## At3g32930 (6,7-dimethyl-8-ribityllumazine synthase), Arabidopsis thaliana

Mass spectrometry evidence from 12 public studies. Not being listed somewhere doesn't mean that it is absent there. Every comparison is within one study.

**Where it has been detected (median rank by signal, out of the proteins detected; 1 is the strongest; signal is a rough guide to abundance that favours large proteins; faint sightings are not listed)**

whole plant  no. 2000 of 6500 (3 studies, 1700 to 4100)
seedling  no. 2700 of 6300 (3 studies, 2300 to 3100)
leaf  no. 2400 of 3700 (1 study)
shoot  no. 2800 of 4700 (2 studies, 1600 to 3900)
seed  no. 4400 of 7800 (1 study)

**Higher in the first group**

seeds of Arabidopsis thaliana accession Col-0 | imbibed (48 h) vs freshly harvested seeds, polysomal fraction | 4x (n=3)

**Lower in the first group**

leaves of 28-day-old Arabidopsis thaliana plants | pNHP1 line vs wild type | 1.6x (n=3)
Arabidopsis thaliana Col-0 plants | nitrogen starvation vs control with nitrogen | 4.2x (n=4)
Arabidopsis thaliana plants | nitrogen starvation vs control with nitrogen, in atg5 knockout | 2.7x (n=4)
Arabidopsis thaliana plants | nitrogen starvation vs control with nitrogen, in atg7 knockout | 1.7x (n=4)
Arabidopsis thaliana plants | nitrogen starvation vs control with nitrogen, in atg8 nine-gene mutant | 1.6x (n=4)